**Cer 18:1;O2/28:1**

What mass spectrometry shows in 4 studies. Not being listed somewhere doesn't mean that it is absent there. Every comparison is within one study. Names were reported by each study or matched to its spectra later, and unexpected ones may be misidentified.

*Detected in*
  liver (Mus musculus); 2 studies
  temporal cortex (Brodmann area 38) (Homo sapiens); 1 study
  ear skin (Mus musculus); 1 study

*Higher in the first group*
  Spade vs wild type at 10 weeks [ear skin of mice at 10 weeks of age]: 3.4-fold (n=3)